OTUD6A OTU domain-containing protein 6A, Homo sapiens

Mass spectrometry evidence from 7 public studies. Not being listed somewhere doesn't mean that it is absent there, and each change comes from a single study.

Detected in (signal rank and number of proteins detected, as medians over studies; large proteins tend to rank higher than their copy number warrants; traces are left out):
  sperm — no. 1800 of 4500 (4 studies, 1300 to 3100)
  testis — no. 2000 of 3900 (2 studies, 1100 to 3000)

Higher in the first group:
  human SH-SY5Y neuroblastoma cells; retinoic acid then retinoic acid plus TPA in 10% FBS for 6 days vs undifferentiated: 3.4x (n=3)
  human SH-SY5Y neuroblastoma cells; retinoic acid in 3% FBS for 6 days vs undifferentiated: 2.3x (n=3)